## LOC123160303 (Elongation factor 1-gamma 2) in Triticum aestivum

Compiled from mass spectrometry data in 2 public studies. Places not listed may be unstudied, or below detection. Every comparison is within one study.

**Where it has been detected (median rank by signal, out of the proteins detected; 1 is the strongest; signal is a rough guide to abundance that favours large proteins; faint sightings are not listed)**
* root — #49 of 6100 (1 study)
* leaf — #510 of 4100 (1 study)

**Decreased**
* leaves of hydroponically grown wheat seedlings (cultivar Leningradskaya 6) | drought (20% PEG-6000, 8 days) vs control | 1.3-fold (n=3)